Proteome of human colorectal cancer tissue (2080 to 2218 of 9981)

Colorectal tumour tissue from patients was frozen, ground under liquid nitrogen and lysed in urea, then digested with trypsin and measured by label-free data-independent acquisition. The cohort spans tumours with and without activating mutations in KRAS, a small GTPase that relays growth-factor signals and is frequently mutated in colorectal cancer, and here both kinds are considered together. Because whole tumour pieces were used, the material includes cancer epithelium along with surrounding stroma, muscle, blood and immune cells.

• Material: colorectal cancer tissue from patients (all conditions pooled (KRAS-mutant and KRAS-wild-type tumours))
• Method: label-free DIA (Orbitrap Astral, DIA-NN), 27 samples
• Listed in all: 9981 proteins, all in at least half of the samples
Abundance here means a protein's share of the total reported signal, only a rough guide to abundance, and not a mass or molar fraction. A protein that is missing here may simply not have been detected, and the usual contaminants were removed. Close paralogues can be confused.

• NUP98  63 ppm
• PCYT1A  63 ppm
• DIAPH1  63 ppm
• CLPP  63 ppm
• NAA10  63 ppm
• EPS15  63 ppm
• CASP3  63 ppm
• TIPRL  63 ppm
• CAMP  63 ppm
• CSNK2A1  63 ppm
• TMEM263  63 ppm
• ENY2  63 ppm
• CISD2  63 ppm
• PLAA  62 ppm
• UBQLN2  62 ppm
• GOLM1  62 ppm
• MYADM  62 ppm
• SLC25A22  62 ppm
• TTC38  62 ppm
• M6PR  62 ppm
• MYO1A  62 ppm
• ALDH16A1  62 ppm
• ARHGEF7  62 ppm
• ILVBL  62 ppm
• SACM1L  62 ppm
• IGHV3OR16-12  62 ppm
• DNAJB1  62 ppm
• EIF3M  61 ppm
• SMU1  61 ppm
• SELENOF  61 ppm
• SGTA  61 ppm
• ARL8A  61 ppm
• CERKL  61 ppm
• NDUFB7  61 ppm
• USP4  61 ppm
• PTGR1  61 ppm
• ACSS2  61 ppm
• NUP107  61 ppm
• PPP5C  61 ppm
• HDHD5  61 ppm
• VPS13C  61 ppm
• GM2A  61 ppm
• TSFM  61 ppm
• DYNC1LI1  61 ppm
• SPG21  61 ppm
• PTK7  61 ppm
• MRPL46  61 ppm
• RBM10  61 ppm
• CD14  61 ppm
• FLOT2  61 ppm
• MEP1A  61 ppm
• COG6  61 ppm
• MOB4  61 ppm
• CHMP2B  60 ppm
• RBM17  60 ppm
• MRPL14  60 ppm
• UCHL5  60 ppm
• GAR1  60 ppm
• JPT2  60 ppm
• CKAP5  60 ppm
• ILKAP  60 ppm
• ACOX1  60 ppm
• PSMD9  60 ppm
• SH3GLB1  60 ppm
• BCKDHA  60 ppm
• AGMAT  60 ppm
• MRPL39  60 ppm
• RAD21  60 ppm
• IPO9  60 ppm
• SF3A2  60 ppm
• IGKV3D-15  60 ppm
• UBXN1  60 ppm
• SPINT1  60 ppm
• NDRG3  60 ppm
• TBL1XR1  60 ppm
• SLC1A5  60 ppm
• NDUFB2  60 ppm
• UBAP2L  60 ppm
• FKBP15  60 ppm
• SH3GLB2  59 ppm
• PPIL3  59 ppm
• AIF1  59 ppm
• FAM114A1  59 ppm
• LNPK  59 ppm
• COL8A1  59 ppm
• MRPL11  59 ppm
• PGK2  59 ppm
• BAG6  59 ppm
• SEPTIN8  59 ppm
• TNIP1  59 ppm
• OSBP  59 ppm
• ENTPD1  59 ppm
• MBNL1  59 ppm
• MRPL45  59 ppm
• GALT  59 ppm
• ZRANB2  59 ppm
• TSG101  59 ppm
• DENND10  59 ppm
• RAB5B  59 ppm
• DCPS  59 ppm
• FAH  59 ppm
• STX5  59 ppm
• CHID1  58 ppm
• GALNT3  58 ppm
• DENR  58 ppm
• GOLIM4  58 ppm
• PTPN23  58 ppm
• CAMK2G  58 ppm
• PCTP  58 ppm
• LAMTOR2  58 ppm
• FKBP8  58 ppm
• MYO1G  58 ppm
• TNS3  58 ppm
• PTRH2  58 ppm
• CD55  58 ppm
• MKI67  58 ppm
• DNAJC11  58 ppm
• COPS2  58 ppm
• LACTB  58 ppm
• RPL36AL  58 ppm
• SLC25A10  58 ppm
• RDX  58 ppm
• ADD3  58 ppm
• LRG1  58 ppm
• AGPS  58 ppm
• TXNRD2  58 ppm
• KPNA4  58 ppm
• RAVER1  58 ppm
• PHYHIP  57 ppm
• DKC1  57 ppm
• NUDT2  57 ppm
• MCM3  57 ppm
• PICALM  57 ppm
• SDHD  57 ppm
• DR1  57 ppm
• SEC16A  57 ppm
• IGKV1-39/IGKV1D-39  57 ppm
• NUCKS1  57 ppm
• MRPL50  57 ppm